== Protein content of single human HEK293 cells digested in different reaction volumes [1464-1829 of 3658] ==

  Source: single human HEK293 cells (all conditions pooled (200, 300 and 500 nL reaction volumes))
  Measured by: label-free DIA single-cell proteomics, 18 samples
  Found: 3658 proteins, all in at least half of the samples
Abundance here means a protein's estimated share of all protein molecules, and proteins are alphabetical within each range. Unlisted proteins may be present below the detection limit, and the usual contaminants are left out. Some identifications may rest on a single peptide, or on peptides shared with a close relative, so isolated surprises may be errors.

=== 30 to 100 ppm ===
ATP-binding cassette sub-family F member 2 (ABCF2) [Q9UG63]; 3-ketoacyl-CoA thiolase, mitochondrial (ACAA2) [P42765]; Short/branched chain specific acyl-CoA dehydrogenase, mitochondrial (ACADSB) [P45954]; Double-stranded RNA-specific adenosine deaminase (ADAR) [P55265]; All-trans-retinol dehydrogenase [NAD(+)] ADH1B (ADH1B) [P00325]; Adenosine kinase (ADK) [P55263]; ATPase family gene 2 protein homolog A (AFG2A) [Q8NB90]; Arf-GAP domain and FG repeat-containing protein 1 (AGFG1) [P52594]; Aldo-keto reductase family 1 member A1 (AKR1A1) [P14550]; Aflatoxin B1 aldehyde reductase member 2 (AKR7A2) [O43488]; Methylmalonate-semialdehyde/malonate-semialdehyde dehydrogenase [acylating], mitochondrial (ALDH6A1) [Q02252]; AMP deaminase 2 (AMPD2) [Q01433]; AP-3 complex subunit mu-1 (AP3M1) [Q9Y2T2]; Serine/threonine-protein kinase A-Raf (ARAF) [P10398]; ADP-ribosylation factor GTPase-activating protein 2 (ARFGAP2) [Q8N6H7]; Rho GTPase-activating protein 42 (ARHGAP42) [A6NI28]; Rho guanine nucleotide exchange factor 2 (ARHGEF2) [Q92974]; Activating signal cointegrator 1 complex subunit 1 (ASCC1) [Q8N9N2]; Argininosuccinate synthase (ASS1) [P00966]; ATPase family AAA domain-containing protein 3B (ATAD3B) [Q5T9A4]; Renin receptor (ATP6AP2) [O75787]; V-type proton ATPase 116 kDa subunit a 1 (ATP6V0A1) [Q93050]; V-type proton ATPase subunit F (ATP6V1F) [Q16864]; ATP synthase mitochondrial F1 complex assembly factor 1 (ATPAF1) [Q5TC12]; Ataxin-10 (ATXN10) [Q9UBB4]; Zinc-alpha-2-glycoprotein (AZGP1) [P25311]; BAR/IMD domain-containing adapter protein 2 (BAIAP2) [Q9UQB8]; B-cell linker protein (BLNK) [Q8WV28]; Biogenesis of lysosome-related organelles complex 1 subunit 2 (BLOC1S2) [Q6QNY1].
Vesicle transport protein SEC20 (BNIP1) [Q12981]; Bromodomain-containing protein 3 (BRD3) [Q15059]; Ashwin (C2orf49) [Q9BVC5]; Calcium-binding protein 39 (CAB39) [Q9Y376]; Coiled-coil and C2 domain-containing protein 1A (CC2D1A) [Q6P1N0]; Coiled-coil domain-containing protein 134 (CCDC134) [Q9H6E4]; Coiled-coil domain-containing protein 43 (CCDC43) [Q96MW1]; Coiled-coil domain-containing protein 86 (CCDC86) [Q9H6F5]; Copper chaperone for superoxide dismutase (CCS) [O14618]; Translation initiation factor eIF2 assembly protein (CDC123) [O75794]; Cyclin-dependent kinase 11B (CDK11B) [P21127]; Cyclin-dependent kinase 4 (CDK4) [P11802]; Cyclin-dependent kinase 6 (CDK6) [Q00534]; Cyclin-dependent kinase 9 (CDK9) [P50750]; CCAAT/enhancer-binding protein zeta (CEBPZ) [Q03701]; CUGBP Elav-like family member 1 (CELF1) [Q92879]; CUGBP Elav-like family member 2 (CELF2) [O95319]; Ceramide transfer protein (CERT1) [Q9Y5P4]; MICOS complex subunit MIC25 (CHCHD6) [Q9BRQ6]; Serine/threonine-protein kinase Chk2 (CHEK2) [O96017]; Cbp/p300-interacting transactivator 1 (CITED1) [Q99966]; Cyclin-dependent kinases regulatory subunit 1 (CKS1B) [P61024]; CLIP-associating protein 2 (CLASP2) [O75122]; Chloride channel CLIC-like protein 1 (CLCC1) [Q96S66]; Clathrin light chain B (CLTB) [P09497]; N-acylneuraminate cytidylyltransferase (CMAS) [Q8NFW8]; Collagen alpha-2(I) chain (COL1A2) [P08123]; Coatomer subunit gamma-2 (COPG2) [Q9UBF2]; COP9 signalosome complex subunit 4 (COPS4) [Q9BT78].
2-methoxy-6-polyprenyl-1,4-benzoquinol methylase, mitochondrial (COQ5) [Q5HYK3]; Coronin-1C (CORO1C) [Q9ULV4]; Cleavage and polyadenylation specificity factor subunit 2 (CPSF2) [Q9P2I0]; Cyclic AMP-responsive element-binding protein 1 (CREB1) [P16220]; Cartilage-associated protein (CRTAP) [O75718]; Quinone oxidoreductase (CRYZ) [Q08257]; Casein kinase I isoform epsilon (CSNK1E) [P49674]; Cleavage stimulation factor subunit 3 (CSTF3) [Q12996]; C-terminal-binding protein 2 (CTBP2) [P56545]; Catenin beta-1 (CTNNB1) [P35222]; Beta-catenin-like protein 1 (CTNNBL1) [Q8WYA6]; Cullin-3 (CUL3) [Q13618]; Cullin-5 (CUL5) [Q93034]; Lipoamide acyltransferase component of branched-chain alpha-keto acid dehydrogenase complex, mitochondrial (DBT) [P11182]; DET1- and DDB1-associated protein 1 (DDA1) [Q9BW61]; Probable ATP-dependent RNA helicase DDX41 (DDX41) [Q9UJV9]; ATP-dependent RNA helicase DDX50 (DDX50) [Q9BQ39]; Dehydrogenase/reductase SDR family member 7 (DHRS7) [Q9Y394]; ATP-dependent RNA helicase DHX30 (DHX30) [Q7L2E3]; Distal membrane-arm assembly complex protein 1 (DMAC1) [Q96GE9]; DnaJ homolog subfamily A member 2 (DNAJA2) [O60884]; DnaJ homolog subfamily A member 3, mitochondrial (DNAJA3) [Q96EY1]; DnaJ homolog subfamily C member 11 (DNAJC11) [Q9NVH1]; Deoxynucleotidyltransferase terminal-interacting protein 2 (DNTTIP2) [Q5QJE6]; Diphthine methyl ester synthase (DPH5) [Q9H2P9]; Dipeptidyl peptidase 3 (DPP3) [Q9NY33]; Dihydropyrimidinase-related protein 2 (DPYSL2) [Q16555]; Dihydropyrimidinase-related protein 5 (DPYSL5) [Q9BPU6]; Dual specificity protein phosphatase 3 (DUSP3) [P51452].
Dual specificity protein phosphatase 9 (DUSP9) [Q99956]; Cytoplasmic dynein 1 light intermediate chain 1 (DYNC1LI1) [Q9Y6G9]; Enhancer of mRNA-decapping protein 3 (EDC3) [Q96F86]; Eukaryotic translation initiation factor 2A (EIF2A) [Q9BY44]; Translation initiation factor eIF2B subunit gamma (EIF2B3) [Q9NR50]; Eukaryotic translation initiation factor 3 subunit M (EIF3M) [Q7L2H7]; Eukaryotic initiation factor 4A-II (EIF4A2) [Q14240]; Zinc phosphodiesterase ELAC protein 2 (ELAC2) [Q9BQ52]; Elongator complex protein 3 (ELP3) [Q9H9T3]; ER membrane protein complex subunit 1 (EMC1) [Q8N766]; ER membrane protein complex subunit 2 (EMC2) [Q15006]; Echinoderm microtubule-associated protein-like 4 (EML4) [Q9HC35]; Protein 4.1 (EPB41) [P11171]; Band 4.1-like protein 2 (EPB41L2) [O43491]; Epidermal growth factor receptor kinase substrate 8-like protein 1 (EPS8L1) [Q8TE68]; Erlin-2 (ERLIN2) [O94905]; Exosome complex component 10 (EXOSC10) [Q01780]; FAS-associated factor 1 (FAF1) [Q9UNN5]; Protein FAM114A2 (FAM114A2) [Q9NRY5]; Protein FAM162A (FAM162A) [Q96A26]; Protein FAM98B (FAM98B) [Q52LJ0]; Fatty acyl-CoA reductase 1 (FAR1) [Q8WVX9]; F-box only protein 22 (FBXO22) [Q8NEZ5]; Peptidyl-prolyl cis-trans isomerase FKBP10 (FKBP10) [Q96AY3]; Flotillin-2 (FLOT2) [Q14254]; Ketosamine-3-kinase (FN3KRP) [Q9HA64]; Forkhead box protein K1 (FOXK1) [P85037]; Frataxin, mitochondrial (FXN) [Q16595]; Glucose-6-phosphate 1-dehydrogenase (G6PD) [P11413].
Glutaryl-CoA dehydrogenase, mitochondrial (GCDH) [Q92947]; GDP-L-fucose synthase (GFUS) [Q13630]; Gamma-glutamyl hydrolase (GGH) [Q92820]; DNA replication complex GINS protein SLD5 (GINS4) [Q9BRT9]; Mannose-1-phosphate guanylyltransferase regulatory subunit alpha (GMPPA) [Q96IJ6]; Nucleolar GTP-binding protein 2 (GNL2) [Q13823]; Glucosamine 6-phosphate N-acetyltransferase (GNPNAT1) [Q96EK6]; Golgi membrane protein 1 (GOLM1) [Q8NBJ4]; Aspartate aminotransferase, cytoplasmic (GOT1) [P17174]; Aspartate aminotransferase, mitochondrial (GOT2) [P00505]; Glycerol-3-phosphate dehydrogenase 1-like protein (GPD1L) [Q8N335]; Gephyrin (GPHN) [Q9NQX3]; Transcription initiation factor IIA subunit 2 (GTF2A2) [P52657]; Transcription initiation factor IIB (GTF2B) [Q00403]; General transcription factor 3C polypeptide 5 (GTF3C5) [Q9Y5Q8]; Guanylate kinase (GUK1) [Q16774]; Histone acetyltransferase type B catalytic subunit (HAT1) [O14929]; HBS1-like protein (HBS1L) [Q9Y450]; Histone deacetylase 2 (HDAC2) [Q92769]; HEAT repeat-containing protein 3 (HEATR3) [Q7Z4Q2]; E3 ubiquitin-protein ligase HECTD1 (HECTD1) [Q9ULT8]; Protein HEXIM1 (HEXIM1) [O94992]; Protein HGH1 homolog (HGH1) [Q9BTY7]; Hydroxymethylglutaryl-CoA synthase, cytoplasmic (HMGCS1) [Q01581]; Heme oxygenase 2 (HMOX2) [P30519]; Heterogeneous nuclear ribonucleoprotein U-like protein 1 (HNRNPUL1) [Q9BUJ2]; Heat shock 70 kDa protein 14 (HSPA14) [Q0VDF9]; 17S U2 SnRNP complex component HTATSF1 (HTATSF1) [O43719]; Isocitrate dehydrogenase [NAD] subunit beta, mitochondrial (IDH3B) [O43837].
Immunoglobulin heavy constant delta (IGHD) [P01880]; U3 small nucleolar ribonucleoprotein protein IMP4 (IMP4) [Q96G21]; SOSS complex subunit C (INIP) [Q9NRY2]; Importin-5 (IPO5) [O00410]; Importin-7 (IPO7) [O95373]; Inositol-3-phosphate synthase 1 (ISYNA1) [Q9NPH2]; Junction plakoglobin (JUP) [P14923]; Uncharacterized protein KIAA1143 (KIAA1143) [Q96AT1]; Kinesin-like protein KIF22 (KIF22) [Q14807]; Kinesin-like protein KIF2C (KIF2C) [Q99661]; Importin subunit alpha-4 (KPNA3) [O00505]; Importin subunit alpha-7 (KPNA6) [O60684]; Protein KRI1 homolog (KRI1) [Q8N9T8]; Keratin, type I cytoskeletal 18 (KRT18) [P05783]; La-related protein 4B (LARP4B) [Q92615]; La-related protein 7 (LARP7) [Q4G0J3]; Lysocardiolipin acyltransferase 1 (LCLAT1) [Q6UWP7]; Inner nuclear membrane protein Man1 (LEMD3) [Q9Y2U8]; Protein lin-28 homolog B (LIN28B) [Q6ZN17]; Lysophosphatidylcholine acyltransferase 1 (LPCAT1) [Q8NF37]; Protein LTV1 homolog (LTV1) [Q96GA3]; Core histone macro-H2A.2 (MACROH2A2) [Q9P0M6]; Melanoma-associated antigen D2 (MAGED2) [Q9UNF1]; Protein MAK16 homolog (MAK16) [Q9BXY0]; MANSC domain-containing protein 1 (MANSC1) [Q9H8J5]; Dual specificity mitogen-activated protein kinase kinase 1 (MAP2K1) [Q02750]; Methyl-CpG-binding domain protein 3 (MBD3) [O95983]; Methylcrotonoyl-CoA carboxylase beta chain, mitochondrial (MCCC2) [Q9HCC0]; rRNA N(6)-adenosine-methyltransferase METTL5 (METTL5) [Q9NRN9].
Microfibrillar-associated protein 1 (MFAP1) [P55081]; MICOS complex subunit MIC13 (MICOS13) [Q5XKP0]; Corrinoid adenosyltransferase MMAB (MMAB) [Q96EY8]; Molybdopterin synthase sulfur carrier subunit (MOCS2) [O96033]; Double-strand break repair protein MRE11 (MRE11) [P49959]; Large ribosomal subunit protein mL46 (MRPL46) [Q9H2W6]; Large ribosomal subunit protein mL48 (MRPL48) [Q96GC5]; Small ribosomal subunit protein bS16m (MRPS16) [Q9Y3D3]; Small ribosomal subunit protein mS26 (MRPS26) [Q9BYN8]; DNA mismatch repair protein Msh6 (MSH6) [P52701]; Protein misato homolog 1 (MSTO1) [Q9BUK6]; NADH-ubiquinone oxidoreductase chain 1 (MT-ND1) [P03886]; Metastasis-associated protein MTA2 (MTA2) [O94776]; Mitochondrial carrier homolog 1 (MTCH1) [Q9NZJ7]; Metaxin-2 (MTX2) [O75431]; Diphosphomevalonate decarboxylase (MVD) [P53602]; Matrix-remodeling-associated protein 7 (MXRA7) [P84157]; MYG1 exonuclease (MYG1) [Q9HB07]; Nuclear cap-binding protein subunit 1 (NCBP1) [Q09161]; Nuclear cap-binding protein subunit 3 (NCBP3) [Q53F19]; Nuclear receptor coactivator 5 (NCOA5) [Q9HCD5]; Protein NDRG3 (NDRG3) [Q9UGV2]; NADH dehydrogenase [ubiquinone] 1 alpha subcomplex subunit 7 (NDUFA7) [O95182]; NADH dehydrogenase [ubiquinone] 1 alpha subcomplex subunit 8 (NDUFA8) [P51970]; NADH dehydrogenase [ubiquinone] 1 alpha subcomplex assembly factor 4 (NDUFAF4) [Q9P032]; NADH dehydrogenase [ubiquinone] 1 beta subcomplex subunit 5, mitochondrial (NDUFB5) [O43674]; NADH dehydrogenase [ubiquinone] 1 beta subcomplex subunit 6 (NDUFB6) [O95139]; NADH dehydrogenase [ubiquinone] 1 beta subcomplex subunit 7 (NDUFB7) [P17568]; NADH dehydrogenase [ubiquinone] iron-sulfur protein 4, mitochondrial (NDUFS4) [O43181].
NADH dehydrogenase [ubiquinone] iron-sulfur protein 6, mitochondrial (NDUFS6) [O75380]; NADH dehydrogenase [ubiquinone] iron-sulfur protein 8, mitochondrial (NDUFS8) [O00217]; Cysteine desulfurase (NFS1) [Q9Y697]; NFU1 iron-sulfur cluster scaffold homolog, mitochondrial (NFU1) [Q9UMS0]; Neuroguidin (NGDN) [Q8NEJ9]; Glycylpeptide N-tetradecanoyltransferase 1 (NMT1) [P30419]; RNA-binding protein NOB1 (NOB1) [Q9ULX3]; Ribosome biogenesis protein NOP53 (NOP53) [Q9NZM5]; Nitric oxide synthase-interacting protein (NOSIP) [Q9Y314]; Nuclear protein localization protein 4 homolog (NPLOC4) [Q8TAT6]; 5'-nucleotidase domain-containing protein 1 (NT5DC1) [Q5TFE4]; NudC domain-containing protein 1 (NUDCD1) [Q96RS6]; U8 snoRNA-decapping enzyme (NUDT16) [Q96DE0]; Diphosphoinositol polyphosphate phosphohydrolase 1 (NUDT3) [O95989]; Nuclear pore complex protein Nup153 (NUP153) [P49790]; Nuclear pore complex protein Nup155 (NUP155) [O75694]; Nucleoporin Nup37 (NUP37) [Q8NFH4]; Nucleoporin p58/p45 (NUP58) [Q9BVL2]; Dynamin-like GTPase OPA1, mitochondrial (OPA1) [O60313]; Origin recognition complex subunit 2 (ORC2) [Q13416]; Oxysterol-binding protein 1 (OSBP) [P22059]; tRNA N6-adenosine threonylcarbamoyltransferase (OSGEP) [Q9NPF4]; Serine/threonine-protein kinase OSR1 (OXSR1) [O95747]; Proteasomal ATPase-associated factor 1 (PAAF1) [Q9BRP4]; Poly(A) polymerase alpha (PAPOLA) [P51003]; Poly(A)-specific ribonuclease PARN (PARN) [O95453]; Lymphokine-activated killer T-cell-originated protein kinase (PBK) [Q96KB5]; Pterin-4-alpha-carbinolamine dehydratase (PCBD1) [P61457]; PCNA-associated factor (PCLAF) [Q15004].
Programmed cell death protein 2-like (PDCD2L) [Q9BRP1]; Programmed cell death protein 4 (PDCD4) [Q53EL6]; Programmed cell death 6-interacting protein (PDCD6IP) [Q8WUM4]; PDZ and LIM domain protein 7 (PDLIM7) [Q9NR12]; Pyridoxal kinase (PDXK) [O00764]; Protein PET100 homolog, mitochondrial (PET100) [P0DJ07]; Prefoldin subunit 5 (PFDN5) [Q99471]; Phosphoacetylglucosamine mutase (PGM3) [O95394]; Phosphatidylinositol 5-phosphate 4-kinase type-2 alpha (PIP4K2A) [P48426]; Serine/threonine-protein kinase N2 (PKN2) [Q16513]; Perilipin-3 (PLIN3) [O60664]; Pyridoxal phosphate homeostasis protein (PLPBP) [O94903]; Podocalyxin (PODXL) [O00592]; GDP-fucose protein O-fucosyltransferase 1 (POFUT1) [Q9H488]; DNA polymerase delta subunit 2 (POLD2) [P49005]; Polymerase delta-interacting protein 2 (POLDIP2) [Q9Y2S7]; Ribonuclease P protein subunit p29 (POP4) [O95707]; NADPH--cytochrome P450 reductase (POR) [P16435]; Serine/threonine-protein phosphatase 4 regulatory subunit 3A (PPP4R3A) [Q6IN85]; DNA primase small subunit (PRIM1) [P49642]; cAMP-dependent protein kinase catalytic subunit beta (PRKACB) [P22694]; Protein kinase C iota type (PRKCI) [P41743]; Peroxiredoxin-like 2A (PRXL2A) [Q9BRX8]; Proteasome subunit beta type-4 (PSMB4) [P28070]; PSME3-interacting protein (PSME3IP1) [Q9GZU8]; Proteasome inhibitor PI31 subunit (PSMF1) [Q92530]; Proteasome assembly chaperone 3 (PSMG3) [Q9BT73]; Small ribosomal subunit protein mS39 (PTCD3) [Q96EY7]; Tyrosine-protein phosphatase non-receptor type 11 (PTPN11) [Q06124].
Pseudouridylate synthase 1 homolog (PUS1) [Q9Y606]; Pseudouridylate synthase 7 homolog (PUS7) [Q96PZ0]; Pyrroline-5-carboxylate reductase 1, mitochondrial (PYCR1) [P32322]; Queuine tRNA-ribosyltransferase catalytic subunit 1 (QTRT1) [Q9BXR0]; Ras-related protein Rab-21 (RAB21) [Q9UL25]; Ras-related protein Rab-4A (RAB4A) [P20338]; DNA repair protein RAD50 (RAD50) [Q92878]; Ribosomal biogenesis factor (RBIS) [Q8N0T1]; RNA-binding protein 10 (RBM10) [P98175]; Splicing factor 45 (RBM17) [Q96I25]; Retinol-binding protein 1 (RBP1) [P09455]; RNA 3'-terminal phosphate cyclase-like protein (RCL1) [Q9Y2P8]; Transcription factor p65 (RELA) [Q04206]; Regulator of G-protein signaling 10 (RGS10) [O43665]; Ribonuclease H2 subunit C (RNASEH2C) [Q8TDP1]; E3 ubiquitin-protein ligase RNF181 (RNF181) [Q9P0P0]; Aminopeptidase B (RNPEP) [Q9H4A4]; Ribosomal protein S6 kinase alpha-3 (RPS6KA3) [P51812]; Ras-related GTP-binding protein A (RRAGA) [Q7L523]; Ras-related protein R-Ras2 (RRAS2) [P62070]; Ras suppressor protein 1 (RSU1) [Q15404]; Reticulon-4 (RTN4) [Q9NQC3]; RUN and FYVE domain-containing protein 1 (RUFY1) [Q96T51]; Protein SAAL1 (SAAL1) [Q96ER3]; SAP30-binding protein (SAP30BP) [Q9UHR5]; Small COPII coat GTPase SAR1B (SAR1B) [Q9Y6B6]; Secretory carrier-associated membrane protein 3 (SCAMP3) [O14828]; Sec1 family domain-containing protein 1 (SCFD1) [Q8WVM8]; Protein SCO1 homolog, mitochondrial (SCO1) [O75880].
Syntenin-1 (SDCBP) [O00560]; Protein transport protein Sec31A (SEC31A) [O94979]; Selenide, water dikinase 2 (SEPHS2) [Q99611]; Serpin H1 (SERPINH1) [P50454]; Splicing factor 3B subunit 4 (SF3B4) [Q15427]; 14-3-3 protein sigma (SFN) [P31947]; Endophilin-B2 (SH3GLB2) [Q9NR46]; Serine hydroxymethyltransferase, cytosolic (SHMT1) [P34896]; SLC35A4 upstream open reading frame protein (SLC35A4) [L0R6Q1]; Adenosine 3'-phospho 5'-phosphosulfate transporter 1 (SLC35B2) [Q8TB61]; SWI/SNF complex subunit SMARCC1 (SMARCC1) [Q92922]; Small integral membrane protein 12 (SMIM12) [Q96EX1]; Survival motor neuron protein (SMN1) [Q16637]; SNARE-associated protein Snapin (SNAPIN) [O95295]; Sorbitol dehydrogenase (SORD) [Q00796]; Sperm-associated antigen 7 (SPAG7) [O75391]; 28S rRNA (uridine-N(3))-methyltransferase (SPOUT1) [Q5T280]; Protein SSXT (SS18) [Q15532]; Microtubule nucleation factor SSNA1 (SSNA1) [O43805]; Syntaxin-5 (STX5) [Q13190]; Transcription elongation factor SPT5 (SUPT5H) [O00267]; Threonine--tRNA ligase, mitochondrial (TARS2) [Q9BW92]; Tubulin-specific chaperone D (TBCD) [Q9BTW9]; Transducin beta-like protein 3 (TBL3) [Q12788]; FAST kinase domain-containing protein 4 (TBRG4) [Q969Z0]; Transcription elongation factor A protein-like 4 (TCEAL4) [Q96EI5]; Protein THEM6 (THEM6) [Q8WUY1]; Thimet oligopeptidase (THOP1) [P52888]; THUMP domain-containing protein 1 (THUMPD1) [Q9NXG2].
tRNA (guanine(6)-N(2))-methyltransferase THUMP3 (THUMPD3) [Q9BV44]; Nucleolysin TIAR (TIAL1) [Q01085]; Mitochondrial import inner membrane translocase subunit Tim17-A (TIMM17A) [Q99595]; Mitochondrial import inner membrane translocase subunit Tim8 A (TIMM8A) [O60220]; Calcium load-activated calcium channel (TMCO1) [Q9UM00]; Transmembrane protein 126A (TMEM126A) [Q9H061]; Transmembrane protein 192 (TMEM192) [Q8IY95]; Transmembrane protein 214 (TMEM214) [Q6NUQ4]; Transmembrane protein 43 (TMEM43) [Q9BTV4]; Tropomodulin-3 (TMOD3) [Q9NYL9]; Thioredoxin-related transmembrane protein 2 (TMX2) [Q9Y320]; Mitochondrial import receptor subunit TOM70 (TOMM70) [O94826]; Torsin-1A-interacting protein 2 (TOR1AIP2) [Q8NFQ8]; Cellular tumor antigen p53 (TP53) [P04637]; Tropomyosin alpha-1 chain (TPM1) [P09493]; Thiopurine S-methyltransferase (TPMT) [P51580]; Trafficking protein particle complex subunit 4 (TRAPPC4) [Q9Y296]; Triple QxxK/R motif-containing protein (TRIQK) [Q629K1]; tRNA (guanine(26)-N(2))-dimethyltransferase (TRMT1) [Q9NXH9]; Pseudouridylate synthase TRUB1 (TRUB1) [Q8WWH5]; Tumor susceptibility gene 101 protein (TSG101) [Q99816]; Tetratricopeptide repeat protein 1 (TTC1) [Q99614]; Twinfilin-2 (TWF2) [Q6IBS0]; Thioredoxin-like protein 4A (TXNL4A) [P83876]; UDP-N-acetylhexosamine pyrophosphorylase (UAP1) [Q16222]; Ubiquitin-like modifier-activating enzyme 5 (UBA5) [Q9GZZ9]; Ubiquitin-conjugating enzyme E2 R2 (UBE2R2) [Q712K3]; Ubiquitin-like protein 5 (UBL5) [Q9BZL1]; Ubiquilin-2 (UBQLN2) [Q9UHD9].
Ubiquitin carboxyl-terminal hydrolase isozyme L3 (UCHL3) [P15374]; UTP--glucose-1-phosphate uridylyltransferase (UGP2) [Q16851]; Protein unc-45 homolog A (UNC45A) [Q9H3U1]; Ubiquinol-cytochrome c reductase complex assembly factor 1 (UQCC1) [Q9NVA1]; Cytochrome b-c1 complex subunit 2, mitochondrial (UQCRC2) [P22695]; U3 small nucleolar RNA-associated protein 18 homolog (UTP18) [Q9Y5J1]; Something about silencing protein 10 (UTP3) [Q9NQZ2]; Vesicle-associated membrane protein-associated protein B/C (VAPB) [O95292]; Vacuolar protein-sorting-associated protein 25 (VPS25) [Q9BRG1]; Vacuolar protein-sorting-associated protein 36 (VPS36) [Q86VN1]; WD repeat and HMG-box DNA-binding protein 1 (WDHD1) [O75717]; WD repeat-containing protein 44 (WDR44) [Q5JSH3]; 5'-3' exoribonuclease 2 (XRN2) [Q9H0D6]; Threonylcarbamoyl-AMP synthase (YRDC) [Q86U90]; Transcriptional repressor protein YY1 (YY1) [P25490]; Protein archease (ZBTB8OS) [Q8IWT0]; Zinc finger CCCH domain-containing protein 11A (ZC3H11A) [O75152]; Zyxin (ZYX) [Q15942].